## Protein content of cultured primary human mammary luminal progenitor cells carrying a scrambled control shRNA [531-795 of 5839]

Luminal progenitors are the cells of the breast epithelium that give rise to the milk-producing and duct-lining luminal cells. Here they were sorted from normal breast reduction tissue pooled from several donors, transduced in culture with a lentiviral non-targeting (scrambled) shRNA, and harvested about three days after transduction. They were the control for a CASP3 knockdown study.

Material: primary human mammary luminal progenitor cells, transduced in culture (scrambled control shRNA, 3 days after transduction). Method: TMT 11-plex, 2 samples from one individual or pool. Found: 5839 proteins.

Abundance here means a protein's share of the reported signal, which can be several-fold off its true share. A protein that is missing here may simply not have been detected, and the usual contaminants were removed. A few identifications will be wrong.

- G3BP1, Ras GTPase-activating protein-binding protein 1 — 410 ppm
- TOP1, DNA topoisomerase 1 — 410 ppm
- FARSB, Phenylalanine--tRNA ligase beta subunit — 410 ppm
- NUP153, Nuclear pore complex protein Nup153 — 410 ppm
- KARS1, Lysine--tRNA ligase — 410 ppm
- PEBP1, Phosphatidylethanolamine-binding protein 1 — 410 ppm
- TUBB3, Tubulin beta-3 chain — 410 ppm
- NANS, N-acetylneuraminate-9-phosphate synthase — 410 ppm
- PHGDH, D-3-phosphoglycerate dehydrogenase — 410 ppm
- SEPTIN2, Septin-2 — 410 ppm
- ATP5F1C, ATP synthase F(1) complex subunit gamma, mitochondrial — 410 ppm
- RPA1, Replication protein A 70 kDa DNA-binding subunit — 410 ppm
- SEPTIN11, Septin-11 — 410 ppm
- STAU1, Double-stranded RNA-binding protein Staufen homolog 1 — 410 ppm
- CRIP2, Cysteine-rich protein 2 — 410 ppm
- SPAG9, C-Jun-amino-terminal kinase-interacting protein 4 — 400 ppm
- MIF, Macrophage migration inhibitory factor — 400 ppm
- ACTR1A, Alpha-centractin — 400 ppm
- GLG1, Golgi apparatus protein 1 — 400 ppm
- COPG1, Coatomer subunit gamma-1 — 400 ppm
- FAM114A1, Protein NOXP20 — 400 ppm
- EDF1, Endothelial differentiation-related factor 1 — 400 ppm
- VAPA, Vesicle-associated membrane protein-associated protein A — 400 ppm
- SQOR, Sulfide:quinone oxidoreductase, mitochondrial — 400 ppm
- GOT2, Aspartate aminotransferase, mitochondrial — 400 ppm
- SARS1, Serine--tRNA ligase, cytoplasmic — 400 ppm
- RCN1, Reticulocalbin-1 — 400 ppm
- USP5, Ubiquitin carboxyl-terminal hydrolase 5 — 400 ppm
- PSMD2, 26S proteasome non-ATPase regulatory subunit 2 — 400 ppm
- EIF4G2, Eukaryotic translation initiation factor 4 gamma 2 — 400 ppm
- GSTO1, Glutathione S-transferase omega-1 — 400 ppm
- MAT2A, S-adenosylmethionine synthase isoform type-2 — 400 ppm
- ERO1A, ERO1-like protein alpha — 400 ppm
- CDC5L, Cell division cycle 5-like protein — 400 ppm
- RAN, GTP-binding nuclear protein Ran — 400 ppm
- CMPK1, UMP-CMP kinase — 400 ppm
- CAPZA1, F-actin-capping protein subunit alpha-1 — 400 ppm
- GSPT1, Eukaryotic peptide chain release factor GTP-binding subunit ERF3A — 390 ppm
- RAD23B, UV excision repair protein RAD23 homolog B — 390 ppm
- CDC42, Cell division control protein 42 homolog — 390 ppm
- CKAP5, Cytoskeleton-associated protein 5 — 390 ppm
- LAP3, Cytosol aminopeptidase — 390 ppm
- GOLGA3, Golgin subfamily A member 3 — 390 ppm
- SNX2, Sorting nexin-2 — 390 ppm
- EIF2A, Eukaryotic translation initiation factor 2A — 390 ppm
- MCM6, DNA replication licensing factor MCM6 — 390 ppm
- EIF3D, Eukaryotic translation initiation factor 3 subunit D — 390 ppm
- ITGB6, Integrin beta-6 — 390 ppm
- ACAT1, Acetyl-CoA acetyltransferase, mitochondrial — 390 ppm
- TRIP11, Thyroid receptor-interacting protein 11 — 390 ppm
- NSUN2, RNA cytosine C(5)-methyltransferase NSUN2 — 390 ppm
- EIF4B, Eukaryotic translation initiation factor 4B — 390 ppm
- OPA1, Dynamin-like GTPase OPA1, mitochondrial — 390 ppm
- LONP1, Lon protease homolog, mitochondrial — 390 ppm
- RAB1B, Ras-related protein Rab-1B — 390 ppm
- EIF4H, Eukaryotic translation initiation factor 4H — 390 ppm
- IGF2R, Cation-independent mannose-6-phosphate receptor — 390 ppm
- LARP1, La-related protein 1 — 390 ppm
- QARS1, Glutamine--tRNA ligase — 380 ppm
- DBNL, Drebrin-like protein — 380 ppm
- LUZP1, Leucine zipper protein 1 — 380 ppm
- ACTR2, Actin-related protein 2 — 380 ppm
- TARDBP, TAR DNA-binding protein 43 — 380 ppm
- HADHB, Trifunctional enzyme subunit beta, mitochondrial — 380 ppm
- GFPT1, Glutamine--fructose-6-phosphate aminotransferase [isomerizing] 1 — 380 ppm
- PALM2AKAP2, PALM2-AKAP2 fusion protein — 380 ppm
- MARCKSL1, MARCKS-related protein — 380 ppm
- NSF, Vesicle-fusing ATPase — 380 ppm
- EIF2S1, Eukaryotic translation initiation factor 2 subunit 1 — 380 ppm
- RPS28, Small ribosomal subunit protein eS28 — 380 ppm
- PRDX2, Peroxiredoxin-2 — 380 ppm
- SUPT16H, FACT complex subunit SPT16 — 380 ppm
- ANXA7, Annexin A7 — 380 ppm
- DNAJC7, DnaJ homolog subfamily C member 7 — 380 ppm
- ARPC2, Actin-related protein 2/3 complex subunit 2 — 380 ppm
- RPS18, Small ribosomal subunit protein uS13 — 380 ppm
- RPL19, Large ribosomal subunit protein eL19 — 380 ppm
- RPS15A, Small ribosomal subunit protein uS8 — 380 ppm
- ALDOC, Fructose-bisphosphate aldolase C — 370 ppm
- ZYX, Zyxin — 370 ppm
- EFHD2, EF-hand domain-containing protein D2 — 370 ppm
- ATAD3A, ATPase family AAA domain-containing protein 3A — 370 ppm
- BANF1, Barrier-to-autointegration factor — 370 ppm
- TXNRD1, Thioredoxin reductase 1, cytoplasmic — 370 ppm
- SUGT1, Protein SGT1 homolog — 370 ppm
- ACSL4, Long-chain-fatty-acid--CoA ligase 4 — 370 ppm
- LETM1, Mitochondrial proton/calcium exchanger protein — 370 ppm
- HNRNPDL, Heterogeneous nuclear ribonucleoprotein D-like — 370 ppm
- CAND1, Cullin-associated NEDD8-dissociated protein 1 — 370 ppm
- SF3A1, Splicing factor 3A subunit 1 — 370 ppm
- OPTN, Optineurin — 370 ppm
- DNAJB1, DnaJ homolog subfamily B member 1 — 370 ppm
- TUBA4A, Tubulin alpha-4A chain — 370 ppm
- MYO18A, Unconventional myosin-XVIIIa — 370 ppm
- ITGA2, Integrin alpha-2 — 370 ppm
- SRP72, Signal recognition particle subunit SRP72 — 370 ppm
- RPS26, Small ribosomal subunit protein eS26 — 370 ppm
- UBE2M, NEDD8-conjugating enzyme Ubc12 — 360 ppm
- ITGA3, Integrin alpha-3 — 360 ppm
- OAT, Ornithine aminotransferase, mitochondrial — 360 ppm
- SMCHD1, Structural maintenance of chromosomes flexible hinge domain-containing protein 1 — 360 ppm
- COMT, Catechol O-methyltransferase — 360 ppm
- AIFM1, Apoptosis-inducing factor 1, mitochondrial — 360 ppm
- MISP, Mitotic interactor and substrate of PLK1 — 360 ppm
- FABP5, Fatty acid-binding protein 5 — 360 ppm
- RHOA, Transforming protein RhoA — 360 ppm
- RAB1A, Ras-related protein Rab-1A — 360 ppm
- EIF5, Eukaryotic translation initiation factor 5 — 360 ppm
- AFDN, Afadin — 360 ppm
- SRP54, Signal recognition particle subunit SRP54 — 360 ppm
- PSMA4, Proteasome subunit alpha type-4 — 360 ppm
- GOT1, Aspartate aminotransferase, cytoplasmic — 360 ppm
- PSMC4, 26S proteasome regulatory subunit 6B — 360 ppm
- COPB1, Coatomer subunit beta — 360 ppm
- SNCG, Gamma-synuclein — 360 ppm
- OSBP, Oxysterol-binding protein 1 — 350 ppm
- ARFGAP3, ADP-ribosylation factor GTPase-activating protein 3 — 350 ppm
- HNRNPA0, Heterogeneous nuclear ribonucleoprotein A0 — 350 ppm
- CGN, Cingulin — 350 ppm
- PPP1R13L, RelA-associated inhibitor — 350 ppm
- GOPC, Golgi-associated PDZ and coiled-coil motif-containing protein — 350 ppm
- DNMT1, DNA (cytosine-5)-methyltransferase 1 — 350 ppm
- PGM1, Phosphoglucomutase-1 — 350 ppm
- MTA2, Metastasis-associated protein MTA2 — 350 ppm
- PSME1, Proteasome activator complex subunit 1 — 350 ppm
- TMEM94, Transmembrane protein 94 — 350 ppm
- PSME2, Proteasome activator complex subunit 2 — 350 ppm
- MAP7D1, MAP7 domain-containing protein 1 — 350 ppm
- NDUFS1, NADH-ubiquinone oxidoreductase 75 kDa subunit, mitochondrial — 350 ppm
- SLC3A2, Amino acid transporter heavy chain SLC3A2 — 350 ppm
- UGDH, UDP-glucose 6-dehydrogenase — 350 ppm
- PCNP, PEST proteolytic signal-containing nuclear protein — 350 ppm
- RPS12, Small ribosomal subunit protein eS12 — 350 ppm
- TBCB, Tubulin-folding cofactor B — 350 ppm
- ADH5, Alcohol dehydrogenase class-3 — 350 ppm
- HGS, Hepatocyte growth factor-regulated tyrosine kinase substrate — 340 ppm
- HLA-A, HLA class I histocompatibility antigen, A alpha chain — 340 ppm
- VPS4B, Vacuolar protein sorting-associated protein 4B — 340 ppm
- HNRNPF, Heterogeneous nuclear ribonucleoprotein F — 340 ppm
- BCAP31, B-cell receptor-associated protein 31 — 340 ppm
- G6PD, Glucose-6-phosphate 1-dehydrogenase — 340 ppm
- CHMP4B, Charged multivesicular body protein 4b — 340 ppm
- EIF4A3, Eukaryotic initiation factor 4A-III — 340 ppm
- CHMP2B, Charged multivesicular body protein 2b — 340 ppm
- ALDH7A1, Alpha-aminoadipic semialdehyde dehydrogenase — 340 ppm
- MCM3, DNA replication licensing factor MCM3 — 340 ppm
- TWF2, Twinfilin-2 — 340 ppm
- EIF5A, Eukaryotic translation initiation factor 5A-1 — 340 ppm
- HK2, Hexokinase-2 — 340 ppm
- ECHS1, Enoyl-CoA hydratase, mitochondrial — 340 ppm
- SEC23IP, SEC23-interacting protein — 340 ppm
- EPB41L2, Band 4.1-like protein 2 — 340 ppm
- SLC25A24, Mitochondrial adenyl nucleotide antiporter SLC25A24 — 340 ppm
- HSPA4L, Heat shock 70 kDa protein 4L — 340 ppm
- PTGES3, Prostaglandin E synthase 3 — 340 ppm
- FTH1, Ferritin heavy chain — 340 ppm
- PTPN11, Tyrosine-protein phosphatase non-receptor type 11 — 340 ppm
- TCERG1, Transcription elongation regulator 1 — 340 ppm
- RPL13A, Large ribosomal subunit protein uL13 — 340 ppm
- PLOD1, Procollagen-lysine,2-oxoglutarate 5-dioxygenase 1 — 340 ppm
- GSS, Glutathione synthetase — 340 ppm
- GMPS, GMP synthase [glutamine-hydrolyzing] — 340 ppm
- CNP, 2',3'-cyclic-nucleotide 3'-phosphodiesterase — 340 ppm
- ZC3H15, Zinc finger CCCH domain-containing protein 15 — 340 ppm
- RPS25, Small ribosomal subunit protein eS25 — 340 ppm
- ATP2A2, Sarcoplasmic/endoplasmic reticulum calcium ATPase 2 — 340 ppm
- ALDH9A1, 4-trimethylaminobutyraldehyde dehydrogenase — 340 ppm
- CLIC4, Chloride intracellular channel protein 4 — 340 ppm
- ACIN1, Apoptotic chromatin condensation inducer in the nucleus — 330 ppm
- ROCK1, Rho-associated protein kinase 1 — 330 ppm
- DDX19A, ATP-dependent RNA helicase DDX19A — 330 ppm
- SRP14, Signal recognition particle 14 kDa protein — 330 ppm
- HP1BP3, Heterochromatin protein 1-binding protein 3 — 330 ppm
- SLTM, SAFB-like transcription modulator — 330 ppm
- PSMD4, 26S proteasome non-ATPase regulatory subunit 4 — 330 ppm
- PRDX5, Peroxiredoxin-5, mitochondrial — 330 ppm
- PAWR, PRKC apoptosis WT1 regulator protein — 330 ppm
- DDB1, DNA damage-binding protein 1 — 330 ppm
- C1QBP, Complement component 1 Q subcomponent-binding protein, mitochondrial — 330 ppm
- PDAP1, 28 kDa heat- and acid-stable phosphoprotein — 330 ppm
- WARS1, Tryptophan--tRNA ligase, cytoplasmic — 330 ppm
- MCM5, DNA replication licensing factor MCM5 — 330 ppm
- CDV3, Protein CDV3 homolog — 330 ppm
- RPL36, Large ribosomal subunit protein eL36 — 320 ppm
- PACSIN3, Protein kinase C and casein kinase substrate in neurons protein 3 — 320 ppm
- PSMD13, 26S proteasome non-ATPase regulatory subunit 13 — 320 ppm
- H1-0, Histone H1.0 — 320 ppm
- DDX46, Probable ATP-dependent RNA helicase DDX46 — 320 ppm
- DYNC1I2, Cytoplasmic dynein 1 intermediate chain 2 — 320 ppm
- STIM1, Stromal interaction molecule 1 — 320 ppm
- TCEA1, Transcription elongation factor A protein 1 — 320 ppm
- AKAP9, A-kinase anchor protein 9 — 320 ppm
- HMGN1, Non-histone chromosomal protein HMG-14 — 320 ppm
- RPL37, Large ribosomal subunit protein eL37 — 320 ppm
- PGM2, Phosphopentomutase — 320 ppm
- TBCA, Tubulin-specific chaperone A — 320 ppm
- NIT2, Omega-amidase NIT2 — 320 ppm
- TMPO, Lamina-associated polypeptide 2, isoform alpha — 320 ppm
- SDHA, Succinate dehydrogenase [ubiquinone] flavoprotein subunit, mitochondrial — 320 ppm
- TP53I3, Quinone oxidoreductase PIG3 — 320 ppm
- AP2M1, AP-2 complex subunit mu — 320 ppm
- THOP1, Thimet oligopeptidase — 320 ppm
- TXNDC5, Thioredoxin domain-containing protein 5 — 320 ppm
- CORO1B, Coronin-1B — 320 ppm
- SBDS, Ribosome maturation protein SBDS — 320 ppm
- ETFB, Electron transfer flavoprotein subunit beta — 320 ppm
- RPL38, Large ribosomal subunit protein eL38 — 320 ppm
- TFG, Protein TFG — 320 ppm
- NHERF1, Na(+)/H(+) exchange regulatory cofactor NHE-RF1 — 320 ppm
- GNB1, Guanine nucleotide-binding protein G(I)/G(S)/G(T) subunit beta-1 — 320 ppm
- EIF3G, Eukaryotic translation initiation factor 3 subunit G — 310 ppm
- FKBP5, Peptidyl-prolyl cis-trans isomerase FKBP5 — 310 ppm
- RPL31, Large ribosomal subunit protein eL31 — 310 ppm
- NUP98, Nuclear pore complex protein Nup98-Nup96 — 310 ppm
- CS, Citrate synthase, mitochondrial — 310 ppm
- OGDH, 2-oxoglutarate dehydrogenase complex component E1 — 310 ppm
- RSU1, Ras suppressor protein 1 — 310 ppm
- SRP68, Signal recognition particle subunit SRP68 — 310 ppm
- XPNPEP1, Xaa-Pro aminopeptidase 1 — 310 ppm
- SEC16A, Protein transport protein Sec16A — 310 ppm
- KHDRBS1, KH domain-containing, RNA-binding, signal transduction-associated protein 1 — 310 ppm
- NMT1, Glycylpeptide N-tetradecanoyltransferase 1 — 310 ppm
- IARS2, Isoleucine--tRNA ligase, mitochondrial — 310 ppm
- RPL30, Large ribosomal subunit protein eL30 — 310 ppm
- MYDGF, Myeloid-derived growth factor — 310 ppm
- PITPNB, Phosphatidylinositol transfer protein beta isoform — 310 ppm
- SF3A3, Splicing factor 3A subunit 3 — 310 ppm
- CRABP2, Cellular retinoic acid-binding protein 2 — 310 ppm
- YBX1, Y-box-binding protein 1 — 310 ppm
- NACA, Nascent polypeptide-associated complex subunit alpha — 310 ppm
- GRPEL1, GrpE protein homolog 1, mitochondrial — 310 ppm
- SEC14L2, SEC14-like protein 2 — 310 ppm
- PRPF6, Pre-mRNA-processing factor 6 — 310 ppm
- AKR1A1, Aldo-keto reductase family 1 member A1 — 310 ppm
- TOMM34, Mitochondrial import receptor subunit TOM34 — 310 ppm
- AK2, Adenylate kinase 2, mitochondrial — 310 ppm
- ATP6V1A, V-type proton ATPase catalytic subunit A — 310 ppm
- PSMD3, 26S proteasome non-ATPase regulatory subunit 3 — 300 ppm
- ETFA, Electron transfer flavoprotein subunit alpha, mitochondrial — 300 ppm
- AK1, Adenylate kinase isoenzyme 1 — 300 ppm
- TXNL1, Thioredoxin-like protein 1 — 300 ppm
- SKP1, S-phase kinase-associated protein 1 — 300 ppm
- STXBP2, Syntaxin-binding protein 2 — 300 ppm
- ITGA6, Integrin alpha-6 — 300 ppm
- GDI1, Rab GDP dissociation inhibitor alpha — 300 ppm
- SH3BGRL3, SH3 domain-binding glutamic acid-rich-like protein 3 — 300 ppm
- MARS1, Methionine--tRNA ligase, cytoplasmic — 300 ppm
- SF3B1, Splicing factor 3B subunit 1 — 300 ppm
- SF3B3, Splicing factor 3B subunit 3 — 300 ppm
- SPATS2L, SPATS2-like protein — 300 ppm
- PHPT1, 14 kDa phosphohistidine phosphatase — 300 ppm
- GNL3, Guanine nucleotide-binding protein-like 3 — 300 ppm
- CHMP2A, Charged multivesicular body protein 2a — 300 ppm
- ALDH18A1, Delta-1-pyrroline-5-carboxylate synthase — 300 ppm
- TCOF1, Treacle protein — 300 ppm
- TRAP1, Heat shock protein 75 kDa, mitochondrial — 300 ppm
- SWAP70, Switch-associated protein 70 — 300 ppm
- KIAA1671, Uncharacterized protein KIAA1671 — 300 ppm
- ATXN2, Ataxin-2 — 300 ppm
- POLR2A, DNA-directed RNA polymerase II subunit RPB1 — 300 ppm
- EFTUD2, 116 kDa U5 small nuclear ribonucleoprotein component — 300 ppm
- ENAH, Protein enabled homolog — 300 ppm
- PABPC4, Polyadenylate-binding protein 4 — 300 ppm
- DLST, Dihydrolipoyllysine-residue succinyltransferase component of 2-oxoglutarate dehydrogenase complex, mitochondrial — 300 ppm
- KIF13B, Kinesin-like protein KIF13B — 290 ppm